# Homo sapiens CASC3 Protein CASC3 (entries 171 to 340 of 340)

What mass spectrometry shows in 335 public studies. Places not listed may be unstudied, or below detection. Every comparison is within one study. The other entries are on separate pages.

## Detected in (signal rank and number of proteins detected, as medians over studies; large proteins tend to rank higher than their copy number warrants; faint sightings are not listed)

• Ewing sarcoma cells | #4600 of 7300 (1 study)
• giant cell tumor of bone cells | #4500 of 7000 (1 study)
• KM12 cells | #4400 of 6700 (1 study)
• BT-474 cells | #4600 of 7300 (2 studies, 3300 to 6000)
• MCF-7 cells | #4700 of 7400 (9 studies, middle half 4500 to 5100)
• AsPC-1 cells | #4400 of 6700 (1 study)
• hTERT RPE-1 cells | #4800 of 7800 (2 studies, 4700 to 4800)
• cultured cancer cells | #5000 of 8300 (1 study)
• HepG2 cells | #4800 of 7700 (9 studies, middle half 4600 to 5400)
• MEG-01 cells | #4700 of 7300 (2 studies, 4400 to 5000)
• trophectoderm-like cells | #5100 of 8600 (1 study)
• RCC4 cells | #4400 of 6300 (1 study)
• prostate cancer cells | #5400 of 9600 (1 study)
• A2780 cells | #4700 of 7300 (1 study)
• gastric cancer cell lines | #4800 of 7500 (1 study)
• GAMG cells | #4800 of 7400 (1 study)
• lentoid bodies | #5200 of 8700 (1 study)
• mesangial cells | #4600 of 6800 (1 study)
• metastatic pancreatic ductal adenocarcinoma tumor | #4700 of 7000 (1 study)
• DAOY cells | #4700 of 7000 (1 study)
• retinal pigment epithelium | #4800 of 7100 (1 study)
• BT-549 cells | #4900 of 7500 (1 study)
• foreskin fibroblasts | #4800 of 7200 (1 study)
• embryoid bodies | #4900 of 7200 (1 study)
• IMR-90 cells | #5300 of 8500 (1 study)
• SK-N-BE(2) cells | #5000 of 7600 (1 study)
• NB1 cells | #5300 of 8300 (2 studies, 3600 to 6900)
• bone marrow mesenchymal stem cells | #4900 of 7100 (1 study)
• H1299 cells | #5000 of 7500 (2 studies, 4700 to 5300)
• LP-1 cells | #5200 of 8100 (1 study)
• U-87 MG cells | #5000 of 7400 (1 study)
• Flp-In T-REx 293 cells | #5300 of 8300 (1 study)
• 293T cells (Homo sapiens with Severe acute respiratory syndrome coronavirus 2) | #5200 of 7600 (1 study)
• 293T cells | #5200 of 7600 (1 study)
• DLD-1 cells | #5800 of 9300 (2 studies, 5400 to 6300)
• HMy2.C1R cells | #5300 of 7700 (1 study)
• head and neck squamous cell carcinoma tumor | #5900 of 9200 (1 study)
• MV4-11 cells | #5700 of 8400 (2 studies, 5100 to 6200)
• OPM-2 cells | #5600 of 8100 (1 study)
• Merkel cell carcinoma xenograft tumor (Homo sapiens with Mus musculus) | #6700 of 11000 (1 study)

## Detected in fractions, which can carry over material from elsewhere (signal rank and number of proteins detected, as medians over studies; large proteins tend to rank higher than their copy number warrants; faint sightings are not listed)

• HEK293 cells, polysome fractions 11-20 | #390 of 2300 (1 study)
• HEK293T cells, microsomes | #870 of 6400 (1 study)

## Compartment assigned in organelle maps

• nucleus | U2OS cells, NCI-H1568 cells, NCI-H1975 cells, NCI-H2009 cells, liver, SGBS adipocytes
• high-density nucleosol, including ribosome | HCC827 cells, MCF7 cells, NCI-H322 cells, U251 cells

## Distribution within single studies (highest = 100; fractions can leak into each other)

• haematopoietic and lymphoid cancer cell lines 100, large intestine cancer cell lines 57, stomach cancer cell lines 56, bone cancer cell lines 49, down to biliary tract cancer cell lines 25
• HCC1937 cells 100, HCC1599 cells 90, MDA-MB-468 cells 58, SUM185PE cells 51, down to HCC2157 cells 27
• MIA PaCa-2 cells 100, SW1990 cells 82, PANC-1 cells 69, AsPC-1 cells 45, down to HPAC cells 16
• fractions of HEK293T cells: microsomes 100, REEP5-positive ER membrane vesicles 42, whole 28
• fractions of HEK293T cells: microsomes 100, SEC61b-positive ER membrane vesicles 49, whole 24

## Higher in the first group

• CR-1-31-B (10 nM, 36 h) vs DMSO [human A375 melanoma cells]: 2.5-fold (n=4)
• CR-1-31-B (10 nM, 36 h) vs DMSO [BRAF-inhibitor-resistant human A375R melanoma cells selected with PLX4032]: 2.6-fold (n=4)
• SARS-CoV-2 infection vs mock [primary human brain astrocytes cultured from healthy cortical tissue]: 1.4-fold (n=3)
• auxin-induced UPF1 depletion (6 h) vs DMSO [human HCT116 cells with auxin-inducible degron-tagged UPF1]: 1.5-fold (n=4)
• auxin-induced UPF1 depletion (12 h) vs DMSO [human HCT116 cells with auxin-inducible degron-tagged UPF1]: 1.9-fold (n=3)
• auxin-induced UPF1 depletion (15 h) vs DMSO [human HCT116 cells with auxin-inducible degron-tagged UPF1]: 2.1-fold (n=5)
• auxin-induced UPF1 depletion (18 h) vs DMSO [human HCT116 cells with auxin-inducible degron-tagged UPF1]: 2.2-fold (n=5)
• auxin-induced UPF1 depletion (24 h) vs DMSO [human HCT116 cells with auxin-inducible degron-tagged UPF1]: 3.4-fold (n=4)
• Httex1 72Q vs Httex1 16Q [urea-soluble insoluble fraction of human HEK293 cells transfected with huntingtin exon 1 constructs]: 2.4-fold (n=3)
• hypoxia (1% O2, 1 week) vs normoxia (21% O2) [human HEK293 wild-type cells]: 1.5-fold (n=3)
• MERS-CoV infection (24 h) vs mock [human Huh7 hepatoma cells]: 1.7-fold (n=3)
• day 8 vs day 0 of neuronal differentiation [H9 human embryonic stem cells differentiating into induced neurons by NGN2 induction]: 1.4-fold (n=2)
• day 12 vs day 0 of neuronal differentiation [H9 human embryonic stem cells differentiating into induced neurons by NGN2 induction]: 1.5-fold (n=2)
• iPSC 201B7 vs parental dermal fibroblasts [human induced pluripotent stem cells 201B7 vs human dermal fibroblasts HDF1388 in culture]: 3.7-fold (n=3)
• chronic BRAF-inhibitor resistant vs parental, both DMSO-treated [human K029A melanoma cells]: 1.3-fold (n=3)
• stimulation (anti-CD3/CD28, IL-12, IL-18, 18 h) vs IL-2 only [IL-2 expanded human MAIT cells isolated from blood and cultured]: 1.5-fold (n=4)
• NEDD4 siRNA knockdown vs control siRNA [human MDA-MB-231 breast cancer cells]: 1.4-fold (n=3)
• 500 nM decitabine vs untreated [human SKOV3-IP1 ovarian cancer cells]: 1.6-fold (n=3)
• DON plus prostratin vs untreated [human U1 promonocytic cells latently infected with HIV-1]: 1.4-fold (n=3)
• DON vs untreated [human U937 promonocytic cells]: 1.5-fold (n=3)
• DON plus prostratin vs untreated [human U937 promonocytic cells]: 1.5-fold (n=3)

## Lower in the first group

• 6 Gy irradiation (48 h) vs untreated, in PBRM1 knockout cells [human 1BR3-hTERT immortalized fibroblasts]: 1.3-fold (n=2)
• cortical organoids (IDMA medium) vs undifferentiated iPSCs [10-week cortical organoids differentiated from human induced pluripotent stem cells vs human induced pluripotent stem cells (UCLiOO017-A-1 line)]: 10-fold (n=3)
• STM METTL3 inhibitor vs DMSO [cultured human cells]: 1.4-fold (n=4)
• 14 days on 3D PDMS scaffolds vs day 0 [CD34-positive hematopoietic stem cells from mobilized peripheral blood of healthy donors, expanded in vitro]: 2.4-fold (n=4)
• induced hepatocytes vs iPSCs, both control [induced hepatocytes differentiated from human iPSCs in culture vs human induced pluripotent stem cells]: 1.9-fold (n=5)
• Ngn2-induced neurons (18 days) vs hiPSCs [human hiPSC-derived Ngn2-induced neurons vs human hiPSCs]: 5.1-fold (n=2)
• day 7 of neuronal induction vs undifferentiated iPSCs [human iPSC-derived cells carrying doxycycline-inducible NGN2, cultured feeder-free]: 2-fold (n=3)
• day 14 of neuronal induction vs undifferentiated iPSCs [human iPSC-derived cells carrying doxycycline-inducible NGN2, cultured feeder-free]: 2.4-fold (n=3)
• day 17 of differentiation vs day 0 [human induced pluripotent stem cells differentiated into keratinocytes in culture]: 2.2-fold (n=5)
• day 7 of differentiation vs day 0 iPSCs [human Ff-I01 iPSCs differentiated into hepatocyte-like cells in 2D culture]: 1.3-fold (n=3)
• day 13 of differentiation vs day 0 iPSCs [human Ff-I01 iPSCs differentiated into hepatocyte-like cells in 2D culture]: 2-fold (n=3)
• day 17 of differentiation vs day 0 iPSCs [human Ff-I01 iPSCs differentiated into hepatocyte-like cells in 2D culture]: 3.5-fold (n=2)
• day 21 of differentiation vs day 0 iPSCs [human Ff-I01 iPSCs differentiated into hepatocyte-like cells in 2D culture]: 3.2-fold (n=3)
• palbociclib (7 days) vs DMSO, in serum-containing medium [human MDA-MB-231 breast cancer cells]: 1.6-fold (n=2)
• palbociclib (7 days) vs DMSO, serum-free medium for the last 24 h [human MDA-MB-231 breast cancer cells]: 1.5-fold (n=3)
• MEK inhibitor (72 h) vs DMSO [human high-grade serous ovarian cancer cells]: 4.4-fold (n=3)
• day 59 duct-like organoids vs day 13 pancreatic progenitors [pancreatic cells differentiated in vitro from human embryonic stem cell line HUES8]: 1.6-fold (n=3)
• 5 uM brequinar (24 h) vs DMSO [human PaTu-8902 pancreatic cancer cells]: 1.6-fold (n=3)
• 500 nM brequinar (7 days) vs DMSO [human PaTu-8902 pancreatic cancer cells]: 1.3-fold (n=3)
• 5 uM brequinar (7 days) vs DMSO [human PaTu-8902 pancreatic cancer cells]: 1.5-fold (n=3)
• 5 uM brequinar (24 h) vs DMSO [human PaTu-8988T pancreatic cancer cells]: 1.8-fold (n=3)
• lytic reactivation vs latent, both UV-crosslinked [XRNAX interphase extracts from KSHV-infected human TREx-BCBL1-RTA cells]: quantified only in latent UV (n=2)
• aging vs control [human WI-38 fibroblast cells]: 2-fold

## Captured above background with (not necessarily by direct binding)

• KRAS G12V PhastID pull-down vs no-bait control [PhastID proximity-labeling streptavidin pull-downs from human A549 cells]: 26-fold (n=3)
• anti-SND1 pull-down vs IgG, uninfected cells [co-immunoprecipitations from human A549-ACE2 cells]: 2.7-fold (n=2)
• anti-SND1 pull-down vs IgG, SARS-CoV-2 infected cells [co-immunoprecipitations from human A549-ACE2 cells]: 2.1-fold (n=2)
• GFP-ELOF1 pull-down vs GFP alone, untreated [GFP pull-downs from chromatin-enriched fractions of human cells]: quantified only in ELOF1 (n=4)
• mutant GFP-ELOF1 pull-down vs GFP alone, untreated [GFP pull-downs from chromatin-enriched fractions of human cells]: quantified only in ELOF1 mutant (n=4)
• RAF1 catalytic domain-TurboID vs GFP-TurboID, both serum starved for 20 h [streptavidin pull-downs of biotinylated proteins from human cells with doxycycline-inducible TurboID fusions]: 2-fold (n=3)
• RAF1 catalytic domain-TurboID vs GFP-TurboID, both amino acid starved for 30 min [streptavidin pull-downs of biotinylated proteins from human cells with doxycycline-inducible TurboID fusions]: 2.4-fold (n=3)
• His-VAPA pull-down vs His-GFP alone [His-tag pull-downs from cultured human cells]: 2.2-fold (n=4)
• FLAG-TurboID-UPF1 vs FLAG-TurboID alone, in SMG7 knockout cells [streptavidin pull-downs of biotinylated proteins from human Flp-In T-REx 293 cells expressing FLAG-TurboID constructs]: quantified only in UPF1 SMG7 KO (n=3)
• FLAG-TurboID-UPF1 vs FLAG-TurboID alone, in SMG7 knockout cells with SMG5 knockdown [streptavidin pull-downs of biotinylated proteins from human Flp-In T-REx 293 cells expressing FLAG-TurboID constructs]: quantified only in UPF1 KO+SMG5 KD (n=3)
• RNA1.2 sense probe vs antisense probe [lncRNA RAP-MS pull-downs from human foreskin fibroblasts lytically infected with HCMV Toledo]: quantified only in RNA1.2 sense (n=2)
• RNA4.9 sense probe vs antisense probe [lncRNA RAP-MS pull-downs from human foreskin fibroblasts lytically infected with HCMV Toledo]: quantified only in RNA4.9 sense (n=2)
• TurboID-UPF3B wild type vs TurboID control [proximity-labelled proteins in human Flp-In T-REx 293 UPF3B knockout cells]: quantified only in UPF3B wild type (n=3)
• anti-ADAR1 IP vs IgG IP [anti-ADAR1 pull-downs from human Flp-In T-REx 293 cells vs anti-IgG pull-downs from human Flp-In T-REx 293 cells]: quantified only in ADAR1 IP (n=6)
• wild-type TTP-APEX2 pull-down vs GFP-APEX2 pull-down [streptavidin pull-downs of APEX2-labelled proteins from human HEK293 cells expressing APEX2-fused constructs]: 2.2-fold (n=3)
• full-length MAGOH pull-down vs anti-FLAG control [anti-FLAG pull-downs from human HEK-293 cells]: quantified only in MAGOH full length (n=3)
• wild-type eGFP-FUS co-IP vs FLAG-eGFP control co-IP [anti-GFP co-IPs from human HEK293T cells expressing eGFP-tagged proteins]: quantified only in WT FUS (n=3)
• P525L eGFP-FUS co-IP vs FLAG-eGFP control co-IP [anti-GFP co-IPs from human HEK293T cells expressing eGFP-tagged proteins]: quantified only in P525L FUS (n=3)
• organic solvent extraction followed by Ti4+-IMAC capture vs total cell lysate [human 293T cells]: 31-fold (n=3)
• organic solvent extraction of cross-linked nucleic acid-protein complexes vs total cell lysate [human 293T cells]: 18-fold (n=3)
• APEX2-HspB2 with equimolar HspB3 vs APEX2-NLS control [streptavidin pull-downs of biotinylated proteins from human HEK293T cells]: 2.6-fold (n=2)
• BioID-Myc-EYA4 pull-down vs BioID-Myc alone [streptavidin pull-downs of biotinylated proteins from human HEK293T cells expressing BioID-Myc constructs]: 2.6-fold (n=4)
• anti-GFP vs anti-IgG pull-down, cells expressing mRFP-Q74 and GFP [immunoprecipitates from human HEK293T cells]: quantified only in anti-GFP, Q74+GFP (n=3)
• anti-GFP vs anti-IgG pull-down, cells expressing mRFP-Q74 and GFP-SPP [immunoprecipitates from human HEK293T cells]: quantified only in anti-GFP, Q74+SPP (n=3)
• wild-type TTP-APEX2 pull-down vs GFP-APEX2 control [streptavidin pull-downs of APEX2-labelled proteins from doxycycline-induced human HEK293T cells expressing APEX2 fusion constructs]: 3.7-fold (n=3)
• wild-type ZFP36L1-APEX2 pull-down vs GFP-APEX2 control [streptavidin pull-downs of APEX2-labelled proteins from human HEK293T cells expressing APEX2 fusion constructs]: 2.4-fold (n=3)
• BioID2-LRRK2 pull-down vs BioID2 tag alone [BioID2 streptavidin pull-downs from human HEK293T cells]: 5.3-fold (n=9)
• probe BG137 pull-down vs control beads [streptavidin bead pull-downs from lysate of human INA-6 myeloma cells]: 10-fold (n=3)
• FOSL1 pull-down vs control IgG [anti-FOSL1 immunoprecipitates from in vitro differentiated human Th17 cells derived from umbilical cord blood naive CD4+ T cells]: quantified only in FOSL1 IP (n=3)
• MCL1 pull-down vs control IgG, in control siRNA cells [immunoprecipitates from human U2OS cells]: 20-fold (n=3)
• MCL1 pull-down vs control IgG, in HUWE1 siRNA cells [immunoprecipitates from human U2OS cells]: 23-fold (n=3)
• MX2-TurboID fusion vs TurboID released from MX2 (T2A control), both infected with HSV-1 [streptavidin pull-downs of biotinylated proteins from human U87-MG cells expressing doxycycline-induced MX2 constructs with TurboID]: 3.1-fold (n=4)

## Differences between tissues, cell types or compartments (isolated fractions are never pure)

• foreskin fibroblasts vs HS980 embryonic stem cells [Homo sapiens]: 1.6-fold lower (n=3)
• nuclear fraction vs cytoplasmic fraction [Homo sapiens HEK293F cells]: 1.6-fold lower (n=4)
• microsomes vs cell lysate [human HEK293T cells expressing cleavable epitope-tagged REEP5]: 3.4-fold higher (n=3)
• microsomes vs cell lysate [human HEK293T cells expressing cleavable epitope-tagged SEC61b]: 3.9-fold higher (n=3)
• nucleus vs cytosol [human neural stem cells]: 1.8-fold lower (n=4)
• RKO cells vs iPSCs [Homo sapiens]: 1.6-fold higher (n=3)

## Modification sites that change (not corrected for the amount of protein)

• K185 ubiquitylation (diGly remnant) (O15234): azacytidine (4 h) vs cytidine (4 h) [human HAP1 cells]: 9.3-fold lower (n=3)
• S117 phosphorylation (O15234): cisplatin for 24 h vs untreated, V5 control cells [human OVCAR5 ovarian cancer cells]: 2.1-fold higher (n=4)
• S125 phosphorylation (O15234): 10% serum (10 min) vs untreated [human HaCaT cells]: 1.9-fold higher (n=4)
• S125 phosphorylation (O15234): monkeypox virus infection (24 h) vs mock [human foreskin fibroblast HFF-1 cells]: 1.9-fold lower (n=5)
• S125 phosphorylation (O15234): thapsigargin (1 h) vs DMSO control [human U2OS cells]: 2.4-fold higher (n=4)
• S126 phosphorylation (O15234): DYRK1B-SFB overexpression (doxycycline, 36 h) vs DYRK1B control line [human RPE1 epithelial cells]: 1.8-fold lower (n=2)
• S148 phosphorylation (O15234): hypoxia and glucose deprivation vs normoxia and glucose-replete [human 5637 bladder cancer cells]: 1.6-fold higher (n=3)
• S148 phosphorylation (O15234): cisplatin for 24 h vs untreated, V5-CT45 cells [human OVCAR5 ovarian cancer cells]: 1.8-fold higher (n=4)
• S148 phosphorylation (O15234): okadaic acid vs untreated [human retinal pigment epithelial cells]: 1.3-fold lower (n=3)
• S148 phosphorylation (O15234): differentiated adipocytes (solvent) vs preadipocytes [differentiated human SGBS adipocytes at day 12 vs human SGBS preadipocytes]: 2.2-fold lower (n=4)
• S148 phosphorylation (O15234): SCF (8 min) vs untreated [human skin-derived mast cells cultured from skin]: 2.1-fold lower (n=3)
• S148 phosphorylation (O15234): SCF (30 min) vs untreated [human skin-derived mast cells cultured from skin]: 2.8-fold lower (n=3)
• S148 phosphorylation (O15234): SCF (8 min) vs untreated [human skin-derived mast cells cultured from foreskin tissue]: 2.1-fold lower (n=3)
• S148 phosphorylation (O15234): SCF (30 min) vs untreated [human skin-derived mast cells cultured from foreskin tissue]: 2.8-fold lower (n=3)
• S148 phosphorylation (O15234): roscovitine (10 µM, 48 h) vs DMSO [human U2OS cells]: 1.4-fold lower (n=3)
• S265 phosphorylation (O15234): differentiated adipocytes (solvent) vs preadipocytes [differentiated human SGBS adipocytes at day 12 vs human SGBS preadipocytes]: 2.4-fold lower (n=4)
• S363 phosphorylation (O15234): hypoxia and glucose deprivation vs normoxia and glucose-replete [human 5637 bladder cancer cells]: 1.5-fold higher (n=3)
• S363 phosphorylation (O15234): MRTX1257 (24 h) vs DMSO [human NCI-H358 lung cancer cells]: 1.4-fold higher (n=4)
• S363 phosphorylation (O15234): Salmonella infection (30 min) vs uninfected [human HCT116 cells]: 1.5-fold lower (n=3)
• S363 phosphorylation (O15234): Salmonella infection (2 h) vs uninfected [human HCT116 cells]: 1.7-fold lower (n=3)
• S363 phosphorylation (O15234): vvDD-IL2 vaccinia virus infection vs mock [human PANC-1 pancreatic carcinoma cells]: 1.4-fold lower (n=4)
• S363 phosphorylation (O15234): SCF (30 min) vs untreated [human skin-derived mast cells cultured from skin]: 3.1-fold lower (n=3)
• S363 phosphorylation (O15234): SCF (30 min) vs untreated [human skin-derived mast cells cultured from foreskin tissue]: 3.1-fold lower (n=3)
• S373 phosphorylation (O15234): cisplatin for 24 h vs untreated, V5 control cells [human OVCAR5 ovarian cancer cells]: 2.3-fold higher (n=4)
• S373 phosphorylation (O15234): cisplatin for 24 h vs untreated, V5-CT45 cells [human OVCAR5 ovarian cancer cells]: 3.2-fold higher (n=4)
• S39 phosphorylation (O15234): kinase-dead DYRK1A(K188R)-SFB vs wild-type DYRK1A-SFB overexpression [human RPE-1 retinal pigment epithelial cells]: 1.5-fold higher (n=4)
• S45 phosphorylation (O15234): 10% serum (10 min) vs untreated [human cardiac myocytes (HCM) in culture]: 2.6-fold lower (n=4)
• S45 phosphorylation (O15234): 10% serum (10 min) vs untreated [human HaCaT cells]: 1.7-fold lower (n=4)
• S45 phosphorylation (O15234): cisplatin for 24 h vs untreated, V5-CT45 cells [human OVCAR5 ovarian cancer cells]: 4.9-fold higher (n=4)
• S45 phosphorylation (O15234): USP7 inhibitor (2 h) vs untreated [human retinal pigment epithelial cells]: 1.3-fold lower (n=3)
• S45 phosphorylation (O15234): okadaic acid vs untreated [human retinal pigment epithelial cells]: 1.5-fold lower (n=3)
• S47 phosphorylation (O15234): 30 min anti-IgM stimulation vs unstimulated, both with DMSO solvent [human BL-2 Burkitt lymphoma cells]: 3.4-fold higher (n=2)
• S66 phosphorylation (O15234): 30 min anti-IgM stimulation vs unstimulated, both with DMSO solvent [human BL-2 Burkitt lymphoma cells]: 1.5-fold higher (n=2)
• S66 phosphorylation (O15234): MRTX1257 (24 h) vs DMSO [human MIA PaCa-2 pancreatic cancer cells]: 1.4-fold lower (n=4)
• S702 phosphorylation (O15234): rapamycin vs DMSO, both with anti-IgM [human BL-2 Burkitt lymphoma cells]: 1.7-fold higher (n=2)
• T440 phosphorylation (O15234): 10% serum (10 min) vs untreated [human HaCaT cells]: 25-fold lower (n=4)
• T441 phosphorylation (O15234): 10% serum (10 min) vs untreated [human HaCaT cells]: 8.9-fold lower (n=4)
• T443 phosphorylation (O15234): FGF4 (1 h) vs untreated [human MCF-7 breast cancer cells]: 2.4-fold lower (n=3)
• T443 phosphorylation (O15234): vvDD-IL2 vaccinia virus infection vs mock [human PANC-1 pancreatic carcinoma cells]: 1.3-fold lower (n=4)